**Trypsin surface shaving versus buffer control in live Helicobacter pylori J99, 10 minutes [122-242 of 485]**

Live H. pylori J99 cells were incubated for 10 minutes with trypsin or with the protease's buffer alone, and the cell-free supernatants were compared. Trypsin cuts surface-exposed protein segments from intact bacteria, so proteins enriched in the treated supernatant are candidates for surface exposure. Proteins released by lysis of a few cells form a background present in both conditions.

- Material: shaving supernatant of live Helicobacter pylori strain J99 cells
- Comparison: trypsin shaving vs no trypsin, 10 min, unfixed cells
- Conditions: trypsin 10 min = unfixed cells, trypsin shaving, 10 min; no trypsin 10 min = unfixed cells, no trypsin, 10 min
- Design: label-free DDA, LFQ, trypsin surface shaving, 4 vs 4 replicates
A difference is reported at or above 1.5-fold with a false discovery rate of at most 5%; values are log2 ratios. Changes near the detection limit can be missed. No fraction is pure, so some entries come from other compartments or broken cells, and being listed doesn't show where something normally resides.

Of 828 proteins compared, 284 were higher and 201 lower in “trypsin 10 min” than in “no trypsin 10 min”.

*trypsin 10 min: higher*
gene	accession	protein	log2 ratio
rpsK	Q9ZJT3	Small ribosomal subunit protein uS11	+3.8
rpsC	Q9ZJR9	Small ribosomal subunit protein uS3	+3.7
jhp_0775	Q9ZL07	Putative	+3.7
jhp_1355	Q9ZJF7	Motility protein	+3.6
jhp_0237	Q9ZMI3	Outer membrane protein	+3.5
dnaX	Q9ZLC5	DNA polymerase III subunit gamma/tau	+3.5
rplW	P66120	Large ribosomal subunit protein uL23	+3.5
cagT	Q9ZLU5	CAG pathogenicity island protein 12	+3.5
fliG	Q9ZM96	Flagellar motor switch protein FliG	+3.4
rplV	Q9ZJR8	Large ribosomal subunit protein uL22	+3.4
jhp_0089	Q9ZMX6	Putative	+3.3
hopA	Q9ZMK5	Outer membrane protein/porin	+3.3
pgbA	Q9ZLW8	Plasminogen-binding protein PgbA	+3.3
jhp_0556	Q9ZLM3	Vacuolating cytotoxin (VacA) paralog	+3.2
minD	Q9ZMA8	Septum site-determining protein MinD	+3.2
jhp_1413	Q9ZJA0	Putative	+3.2
jhp_0390	Q9ZM33	Putative	+3.2
rpsB	Q9ZJ70	Small ribosomal subunit protein uS2	+3.2
rpsQ	P66450	Small ribosomal subunit protein uS17	+3.2
jhp_1084	Q9ZK57	Outer membrane protein	+3.1
nuoB	Q9ZJW6	NADH-quinone oxidoreductase subunit B	+3.1
dnaJ	Q9ZJQ2	Chaperone protein DnaJ	+3.0
accA	Q9ZLS3	Acetyl-coenzyme A carboxylase carboxyl transferase subunit alpha	+2.9
rplM	Q9ZMY6	Large ribosomal subunit protein uL13	+2.9
mreB	Q9ZJL9	Cell shape-determining protein MreB	+2.8
rplD	Q9ZJR5	Large ribosomal subunit protein uL4	+2.8
ftsY	Q9ZL80	Signal recognition particle receptor FtsY	+2.8
rpmA	Q9ZMD8	Large ribosomal subunit protein bL27	+2.8
lpxD	Q9ZMN6	UDP-3-O-acylglucosamine N-acyltransferase	+2.8
uvrA	Q9ZLD6	UvrABC system protein A	+2.7
fucU	Q9ZKD7	Alpha-(1,3)-fucosyltransferase	+2.7
lpp20	P0A0V1	LPP20 lipoprotein	+2.7
jhp_0270	Q9ZMF0	Putative methylthiotransferase jhp_0270	+2.7
rnj	Q9ZJI6	Ribonuclease J	+2.6
jhp_0581	Q9ZLJ8	Outer membrane protein	+2.6
dnaA	Q9ZJ96	Chromosomal replication initiator protein DnaA	+2.6
gyrB	Q9ZLX3	DNA gyrase subunit B	+2.6
jhp_0229	Q9ZMJ0	histidine kinase	+2.6
jhp_0125	Q9ZMU3	Putative	+2.5
trpS	Q9ZJX4	Tryptophan--tRNA ligase	+2.5
rpsD	Q9ZJT4	Small ribosomal subunit protein uS4	+2.5
plsX	Q9ZMN1	Phosphate acyltransferase	+2.4
rpsL	P0A0X5	Small ribosomal subunit protein uS12	+2.4
ubiE	Q9ZJD6	Demethylmenaquinone methyltransferase	+2.4
rplE	Q9ZJS4	Large ribosomal subunit protein uL5	+2.4
jhp_0011	Q9ZN48	Putative	+2.4
jhp_0609	P64664	UPF0763 protein jhp_0609	+2.4
lon	Q9ZJL3	Lon protease	+2.3
jhp_1344	Q9ZJG7	Putative	+2.3
jhp_0821	Q9ZKW3	Probable iron chelatin transport ATP-binding protein jhp_0821	+2.3
jhp_0600	Q9ZLH9	Outer membrane protein assembly factor BamA	+2.3
rpsP	Q9ZK63	Small ribosomal subunit protein bS16	+2.3
mqo	Q9ZMY5	Malate:quinone oxidoreductase	+2.3
mrp	Q9ZMM5	Iron-sulfur cluster carrier protein	+2.2
rpsH	P66622	Small ribosomal subunit protein uS8	+2.2
jhp_0580	Q9ZLJ9	Putative	+2.2
miaB	Q9ZMG6	tRNA-2-methylthio-N(6)-dimethylallyladenosine synthase	+2.2
jhp_0212	Q9Z390	Outer membrane protein	+2.2

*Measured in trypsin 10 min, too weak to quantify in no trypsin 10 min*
gene	accession	protein	replicates detected
jhp_0685	Q9ZL95	Abc transporter, ATP-binding protein	4/4
jhp_0692	Q9ZL88	Putative	4/4
nuoH	Q9ZJW0	NADH-quinone oxidoreductase subunit H	4/4
jhp_1456	Q9ZJ59	Putative	4/4
dppF	Q9ZMD4	DIPEPTIDE TRANSPORT SYSTEM ATP-BINDING PROTEIN	4/4
jhp_1271	Q9ZJN4	Methyltransferase	4/4

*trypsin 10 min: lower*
gene	accession	protein	log2 ratio
jhp_0041	Q9ZN19	Carbamoyltransferase	-1.1
dnaN	Q9ZLX4	Beta sliding clamp	-1.1
pta	Q9ZKU4	Phosphate acetyltransferase	-1.1
grpE	Q9ZMW3	Protein GrpE	-1.1
jhp_1051	Q9ZK90	Putative	-1.1
mtnN	Q9ZMY2	Aminodeoxyfutalosine nucleosidase	-1.1
jhp_1385	Q7DFL8	Putative	-1.1
moeA	Q9ZMR0	Molybdopterin molybdenumtransferase	-1.1
jhp_0887	Q9ZKP8	Putative	-1.1
jhp_0688	Q9ZL92	FLAGELLIN PROTEIN	-1.1
trmB	Q9ZL96	tRNA (guanine-N(7)-)-methyltransferase	-1.0
purU	Q9ZJI2	Formyltetrahydrofolate deformylase	-1.0
frr	Q9ZJX1	Ribosome-recycling factor	-1.0
trxB	Q9ZL18	Thioredoxin reductase	-1.0
jhp_0396	Q9ZM27	Putative	-1.0
gatC	Q9ZKM6	Glutamyl-tRNA(Gln) amidotransferase subunit C	-1.0
aroB	Q9ZMF2	3-dehydroquinate synthase	-1.0
aspB	Q9ZLG5	Aminotransferase	-1.0
oorD	Q9ZLP2	SUBUNIT OF 2-OXOGLUTARATE OXIDOREDUCTASE	-1.0
panB	Q9ZM56	3-methyl-2-oxobutanoate hydroxymethyltransferase	-1.0
amiE	Q9ZME1	Aliphatic amidase	-1.0
jhp_1246	Q9ZJQ8	Putative	-1.0
ackA	Q9ZKU5	Acetate kinase	-1.0
pepF	Q9ZM03	OLIGOPEPTIDASE	-1.0
fliW2	Q9ZJL5	Flagellar assembly factor FliW 2	-1.0
fldA	Q9ZK53	Flavodoxin	-1.0
deoD	Q9ZK38	Purine nucleoside phosphorylase DeoD-type	-1.0
jhp_1351	Q9ZJG1	THIOREDOXIN	-1.0
efp	Q9ZMQ5	Elongation factor P	-1.0
ribC	Q9ZJ35	Riboflavin synthase	-1.0
gltA	Q9ZN37	Citrate synthase	-1.0
jhp_0950	Q9ZKI5	Putative	-1.0
folC	Q9ZJ61	FOLYLPOLYGLUTAMATE SYNTHASE	-1.0
jhp_0290	Q9ZMD1	Putative	-1.0
jhp_0289	Q9ZMD2	Putative	-1.0
jhp_1030	Q9ZKA9	ZINC-DEPENDENT ALCOHOL DEHYDROGENASE	-1.0
jhp_0960	Q9ZKH6	UPF0150 protein jhp_0960	-1.0
jhp_0673	Q9ZLA7	Uncharacterized aminotransferase jhp_0673	-1.0
thyX	Q9ZJ93	Flavin-dependent thymidylate synthase	-1.0
tal	Q9ZJC5	Transaldolase	-1.0
jhp_1144	Q9ZK03	Putative	-1.0
gmhD	Q9ZKY9	ADP-L-GLYCERO-D-MANNOHEPTOSE-6-EPIMERASE	-0.9
jhp_0843	Q9ZKU2	Basal-body rod modification protein FlgD	-0.9
serB	Q9ZLI2	Phosphoserine phosphatase	-0.9
queF	Q9ZJJ9	NADPH-dependent 7-cyano-7-deazaguanine reductase	-0.9
gltX2	Q9ZLJ1	GlutamylGlutaminyl-tRNA synthetase	-0.9
jhp_1207	Q9ZJU1	TRANSCRIPTIONAL REGULATOR	-0.9
jhp_0437	Q9ZLY8	Catalase-related peroxidase	-0.9
panC	Q9ZN52	Pantothenate synthetase	-0.9
leuS	Q9ZJ63	Leucine--tRNA ligase	-0.9
pepA	Q9ZLR1	Cytosol aminopeptidase	-0.9
pyrB	Q9ZM81	Aspartate carbamoyltransferase catalytic subunit	-0.9
jhp_1163	Q9ZJY4	Putative	-0.9
nusB	Q9ZN57	Transcription antitermination protein NusB	-0.9
ppa	Q9ZLL5	Inorganic pyrophosphatase	-0.9
copP	Q9ZM70	COP-associated protein	-0.9
trpB	Q9ZJU9	Tryptophan synthase beta chain	-0.9